== Mesocricetus auratus Hspd1 (60 kDa heat shock protein mitochondrial) ==

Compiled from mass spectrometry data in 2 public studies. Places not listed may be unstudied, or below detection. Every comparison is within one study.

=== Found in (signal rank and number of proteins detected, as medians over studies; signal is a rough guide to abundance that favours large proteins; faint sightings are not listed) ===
- BHK-21 cells | no. 75 of 7000 (1 study)
- inferior colliculus | no. 210 of 5000 (1 study)

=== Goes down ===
- hamster BHK-21 fibroblast cells; 4 °C cold exposure vs 37 °C: 1.4x (n=4)